**Mycolicibacterium smegmatis MSMEG_6458 – Glutamate synthase, small subunit**

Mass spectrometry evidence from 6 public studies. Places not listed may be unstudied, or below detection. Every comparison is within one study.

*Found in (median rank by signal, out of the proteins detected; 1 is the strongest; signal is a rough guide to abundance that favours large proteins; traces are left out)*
• cultured cells: #520 of 3600 (5 studies, 180 to 1600)

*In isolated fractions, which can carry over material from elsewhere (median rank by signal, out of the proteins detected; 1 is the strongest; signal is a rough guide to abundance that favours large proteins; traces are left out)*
• cultured cells, soluble fraction: #150 of 1600 (1 study)

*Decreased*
• Mycolicibacterium smegmatis MC2 155 cultures grown in 7H9 medium | heat shock 45 °C for 3 h vs 37 °C, wild type | 2.1x (n=3)
• ribosomes purified by sucrose cushion from Mycolicibacterium smegmatis mc2155 cultured in Sauton's medium without zinc supplementation | ΔaltRP deletion vs ΔaltRP complemented with the altRP operon, zinc-limited | quantified only in complemented (n=5)